## Gtf3c5 – General transcription factor 3C polypeptide 5, Cricetulus griseus

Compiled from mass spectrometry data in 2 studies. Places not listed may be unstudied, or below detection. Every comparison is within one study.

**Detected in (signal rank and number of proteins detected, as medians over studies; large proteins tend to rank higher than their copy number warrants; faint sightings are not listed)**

- CHO-K1 cells  #2300 of 5000 (2 studies, 2100 to 2500)
- CHO-K1GS cells  #2400 of 4700 (1 study)

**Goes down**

- non-antibody-producing CHO-K1GS cells grown in shake-flask culture; stationary phase (168 h) vs exponential growth phase (96 h): 2.6-fold (n=4)